Rpt4 – Regulatory particle triple-A ATPase 4, Drosophila melanogaster

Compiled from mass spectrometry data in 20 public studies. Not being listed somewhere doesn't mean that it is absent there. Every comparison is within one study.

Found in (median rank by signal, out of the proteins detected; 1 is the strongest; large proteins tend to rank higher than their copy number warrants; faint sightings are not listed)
- S2R+ cells; no. 180 of 4200 (1 study)
- embryo; no. 300 of 1600 (1 study)
- prepupa; no. 640 of 6900 (1 study)
- S2 cells (Drosophila melanogaster with Cricket paralysis virus); no. 300 of 1400 (1 study)
- S2 cells; no. 300 of 1400 (1 study)
- midgut; no. 350 of 1400 (3 studies, 330 to 530)
- trachea; no. 250 of 700 (1 study)
- flight muscle; no. 500 of 2200 (1 study)
- larva; no. 930 of 5100 (2 studies, 880 to 980)
- male accessory gland; no. 560 of 1500 (1 study)
- testis; no. 1100 of 5700 (1 study)
- head; no. 1200 of 5300 (3 studies, 950 to 1300)
- female reproductive tract; no. 720 of 1700 (1 study)
- whole body; no. 1000 of 3100 (3 studies, 440 to 1300)

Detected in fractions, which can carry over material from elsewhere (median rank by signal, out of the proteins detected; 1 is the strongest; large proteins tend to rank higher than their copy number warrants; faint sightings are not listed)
- L2-4 cells, cytoplasm; no. 200 of 3300 (1 study)
- L2-4 cells, membranes; no. 280 of 3900 (1 study)
- brain, mitochondria; no. 260 of 2000 (1 study)
- L2-4 cells, soluble nuclear extract; no. 470 of 3800 (1 study)
- L2-4 cells, chromatin; no. 620 of 3400 (1 study)
- S2 cells, lipid droplets; no. 890 of 4100 (1 study)
- L2-4 cells, final pellet; no. 860 of 3300 (1 study)

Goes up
- indirect flight muscles of adult Drosophila melanogaster | salm knockdown vs wild type | 1.8× (n=2)